YWHAG (Tyrosine 3-monooxygenase/tryptophan 5-monooxygenase activation protein gamma), Canis lupus [J9NRH5]

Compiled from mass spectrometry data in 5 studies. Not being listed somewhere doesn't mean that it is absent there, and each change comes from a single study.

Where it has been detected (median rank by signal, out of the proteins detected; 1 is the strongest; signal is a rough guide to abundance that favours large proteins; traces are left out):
endothelial colony-forming cells: #420 of 7200 (1 study)
SI-6 cells (Canis lupus familiaris with Influenza A virus): #810 of 1300 (1 study)
MDCK cells (Canis lupus familiaris with Influenza A virus): #890 of 1300 (1 study)

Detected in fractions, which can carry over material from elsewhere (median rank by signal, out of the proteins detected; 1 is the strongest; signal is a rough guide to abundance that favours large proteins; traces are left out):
distal colon, mucus: #110 of 3600 (1 study)
proximal colon, mucus: #130 of 3200 (1 study)
dog uterine stromal cells, extracellular vesicles: #130 of 2200 (1 study)
jejunum, mucus: #160 of 3500 (1 study)
ileum, mucus: #160 of 3100 (1 study)
duodenum, mucus: #190 of 3300 (1 study)
cecum, mucus: #170 of 2700 (1 study)
MDCK cells, extracellular vesicles: #95 of 780 (1 study)